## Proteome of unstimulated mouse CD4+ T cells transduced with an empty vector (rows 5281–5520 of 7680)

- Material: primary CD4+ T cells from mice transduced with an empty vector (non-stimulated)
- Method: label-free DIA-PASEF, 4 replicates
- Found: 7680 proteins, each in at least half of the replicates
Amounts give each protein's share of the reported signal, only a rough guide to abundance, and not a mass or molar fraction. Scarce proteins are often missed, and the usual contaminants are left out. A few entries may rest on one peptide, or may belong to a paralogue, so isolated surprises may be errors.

| rank | gene | share (ppm) |
| --- | --- | --- |
| 5281 | Itpkb | 15 |
| 5282 | Pitpnm1 | 15 |
| 5283 | Rabep1 | 15 |
| 5284 | Sphk2 | 15 |
| 5285 | Trp53inp1 | 15 |
| 5286 | Cfap36 | 15 |
| 5287 | Spart | 15 |
| 5288 | Btg1 | 15 |
| 5289 | Tprg1l | 15 |
| 5290 | Gen1 | 15 |
| 5291 | Chuk | 15 |
| 5292 | Ankrd28 | 15 |
| 5293 | Adap1 | 15 |
| 5294 | Xrcc4 | 15 |
| 5295 | Bet1l | 15 |
| 5296 | Hmg20b | 15 |
| 5297 | Mcub | 15 |
| 5298 | Zbtb11 | 15 |
| 5299 | Tmem161a | 15 |
| 5300 | Ubl3 | 15 |
| 5301 | Smim12 | 15 |
| 5302 | Fmo5 | 15 |
| 5303 | Vma12 | 15 |
| 5304 | Vars2 | 15 |
| 5305 | Ctdnep1 | 15 |
| 5306 | Poglut2 | 15 |
| 5307 | Nrbf2 | 15 |
| 5308 | Rmc1 | 15 |
| 5309 | Ogfod3 | 15 |
| 5310 | Prdm2 | 15 |
| 5311 | Ing1 | 15 |
| 5312 | Cir1 | 15 |
| 5313 | Med20 | 15 |
| 5314 | Timm9 | 15 |
| 5315 | Rint1 | 15 |
| 5316 | Knop1 | 15 |
| 5317 | Mettl9 | 15 |
| 5318 | Fbxo38 | 15 |
| 5319 | Usp36 | 15 |
| 5320 | Trav14d-2 | 15 |
| 5321 | Coil | 15 |
| 5322 | Akirin2 | 15 |
| 5323 | Tnfaip3 | 15 |
| 5324 | Gga2 | 15 |
| 5325 | Znf672 | 15 |
| 5326 | Donson | 15 |
| 5327 | Ubp1 | 14 |
| 5328 | Aar2 | 14 |
| 5329 | Ubiad1 | 14 |
| 5330 | Smyd3 | 14 |
| 5331 | Commd7 | 14 |
| 5332 | Tmem186 | 14 |
| 5333 | Lrrc41 | 14 |
| 5334 | Rnf214 | 14 |
| 5335 | Rrn3 | 14 |
| 5336 | Anapc10 | 14 |
| 5337 | Guf1 | 14 |
| 5338 | Eral1 | 14 |
| 5339 | Eurl | 14 |
| 5340 | Atf7 | 14 |
| 5341 | Katnb1 | 14 |
| 5342 | Hs2st1 | 14 |
| 5343 | Usp16 | 14 |
| 5344 | Abcd3 | 14 |
| 5345 | Brpf1 | 14 |
| 5346 | Gpatch11 | 14 |
| 5347 | Lyrm2 | 14 |
| 5348 | Tmem260 | 14 |
| 5349 | Camlg | 14 |
| 5350 | Ifng | 14 |
| 5351 | Cenps | 14 |
| 5352 | Haus8 | 14 |
| 5353 | Zbtb7a | 14 |
| 5354 | Man1b1 | 14 |
| 5355 | Chchd1 | 14 |
| 5356 | Dym | 14 |
| 5357 | Fbxl20 | 14 |
| 5358 | Gpcpd1 | 14 |
| 5359 | Actr8 | 14 |
| 5360 | Pygo2 | 14 |
| 5361 | St3gal1 | 14 |
| 5362 | Aars2 | 14 |
| 5363 | Rab6b | 14 |
| 5364 | R3hcc1 | 14 |
| 5365 | Nfkbib | 14 |
| 5366 | Abhd11 | 14 |
| 5367 | Znf219 | 14 |
| 5368 | Ncoa6 | 14 |
| 5369 | Pcgf6 | 14 |
| 5370 | Rap2a | 14 |
| 5371 | Tnik | 14 |
| 5372 | Zfp292 | 14 |
| 5373 | Rad9a | 14 |
| 5374 | Zfp869 | 14 |
| 5375 | Actr6 | 14 |
| 5376 | Pbxip1 | 14 |
| 5377 | Uros | 14 |
| 5378 | Rnpc3 | 14 |
| 5379 | Pigx | 14 |
| 5380 | Ormdl1 | 14 |
| 5381 | Akap10 | 14 |
| 5382 | Fbxo28 | 14 |
| 5383 | Gpr107 | 14 |
| 5384 | Amacr | 14 |
| 5385 | Ankrd10 | 14 |
| 5386 | Maged2 | 14 |
| 5387 | Naa38 | 14 |
| 5388 | Mzt2 | 14 |
| 5389 | Aasdhppt | 14 |
| 5390 | Pan2 | 14 |
| 5391 | Cep41 | 14 |
| 5392 | Homer1 | 14 |
| 5393 | Txn2 | 14 |
| 5394 | Stk38l | 14 |
| 5395 | Atf2 | 14 |
| 5396 | Ap1s3 | 14 |
| 5397 | Frrs1 | 14 |
| 5398 | Slc43a3 | 14 |
| 5399 | Alg9 | 14 |
| 5400 | Usb1 | 14 |
| 5401 | Rcbtb1 | 14 |
| 5402 | Mettl17 | 14 |
| 5403 | Mars2 | 14 |
| 5404 | Map3k4 | 14 |
| 5405 | Mycbp | 14 |
| 5406 | Smg9 | 14 |
| 5407 | Slc43a2 | 14 |
| 5408 | Wdr83 | 14 |
| 5409 | Cuedc2 | 14 |
| 5410 | Cln6 | 14 |
| 5411 | Mtrf1l | 14 |
| 5412 | Hint3 | 14 |
| 5413 | Zc3h7a | 14 |
| 5414 | Fmod | 14 |
| 5415 | Zfpm1 | 14 |
| 5416 | Calcoco1 | 14 |
| 5417 | Recql4 | 14 |
| 5418 | Fbrs | 14 |
| 5419 | Heca | 14 |
| 5420 | B3GNT2 | 14 |
| 5421 | Lmf1 | 14 |
| 5422 | Grcc10 | 14 |
| 5423 | Znf787 | 14 |
| 5424 | Zfp26 | 14 |
| 5425 | Ptdss2 | 14 |
| 5426 | Snrnp25 | 14 |
| 5427 | Arfrp1 | 14 |
| 5428 | Dhps | 14 |
| 5429 | Zfp809 | 14 |
| 5430 | Nin | 14 |
| 5431 | Rft1 | 14 |
| 5432 | Tspan3 | 14 |
| 5433 | Trappc10 | 14 |
| 5434 | Cfap298 | 14 |
| 5435 | 2700097O09Rik | 14 |
| 5436 | Cradd | 14 |
| 5437 | Mllt6 | 14 |
| 5438 | Cep250 | 14 |
| 5439 | Ptpmt1 | 14 |
| 5440 | Tonsl | 14 |
| 5441 | Ska2 | 14 |
| 5442 | Gpr18 | 14 |
| 5443 | Rnf115 | 14 |
| 5444 | Phc3 | 14 |
| 5445 | Tubb1 | 14 |
| 5446 | Mtres1 | 14 |
| 5447 | Vhl | 14 |
| 5448 | Tsc2 | 14 |
| 5449 | Ttc14 | 14 |
| 5450 | Rad1 | 14 |
| 5451 | Gabarapl1 | 14 |
| 5452 | Tiam1 | 14 |
| 5453 | Stam | 14 |
| 5454 | Pex6 | 14 |
| 5455 | Brip1 | 14 |
| 5456 | Nnt | 14 |
| 5457 | Cenpl | 14 |
| 5458 | Ubash3b | 14 |
| 5459 | Pgpep1 | 14 |
| 5460 | Aagab | 14 |
| 5461 | Card19 | 14 |
| 5462 | Zdhhc6 | 14 |
| 5463 | Spice1 | 14 |
| 5464 | Ptp4a3 | 14 |
| 5465 | Mpg | 14 |
| 5466 | Thap11 | 14 |
| 5467 | Kansl2 | 14 |
| 5468 | Tpmt | 14 |
| 5469 | Osbpl3 | 14 |
| 5470 | Cgas | 14 |
| 5471 | Atg12 | 14 |
| 5472 | Hdac10 | 14 |
| 5473 | Cd86 | 14 |
| 5474 | Vps39 | 14 |
| 5475 | Znf655 | 14 |
| 5476 | Erc1 | 14 |
| 5477 | Pdrg1 | 14 |
| 5478 | Scml4 | 14 |
| 5479 | Nadk | 14 |
| 5480 | Nedd4 | 14 |
| 5481 | Coq8b | 14 |
| 5482 | Kbtbd2 | 14 |
| 5483 | Cdkn2d | 14 |
| 5484 | Cnst | 14 |
| 5485 | Ireb2 | 14 |
| 5486 | Msrb2 | 14 |
| 5487 | Slc25a46 | 13 |
| 5488 | Hsd17b11 | 13 |
| 5489 | Triobp | 13 |
| 5490 | Tmem63a | 13 |
| 5491 | Srfbp1 | 13 |
| 5492 | Hdhd2 | 13 |
| 5493 | Mlst8 | 13 |
| 5494 | Lin54 | 13 |
| 5495 | Zgpat | 13 |
| 5496 | Ubxn6 | 13 |
| 5497 | Zfp280b | 13 |
| 5498 | Myl10 | 13 |
| 5499 | Gtpbp2 | 13 |
| 5500 | Rpain | 13 |
| 5501 | Slc25a51 | 13 |
| 5502 | Ube2d2b | 13 |
| 5503 | Kcnn4 | 13 |
| 5504 | Tmf1 | 13 |
| 5505 | Pan3 | 13 |
| 5506 | Rcor3 | 13 |
| 5507 | Tinf2 | 13 |
| 5508 | Med13 | 13 |
| 5509 | Phyh | 13 |
| 5510 | Cdyl2 | 13 |
| 5511 | Atpaf1 | 13 |
| 5512 | Mindy3 | 13 |
| 5513 | Tmco4 | 13 |
| 5514 | Pdp1 | 13 |
| 5515 | Hic1 | 13 |
| 5516 | Tmem115 | 13 |
| 5517 | Mtfr1l | 13 |
| 5518 | Smg5 | 13 |
| 5519 | Dnajb4 | 13 |
| 5520 | Dhx34 | 13 |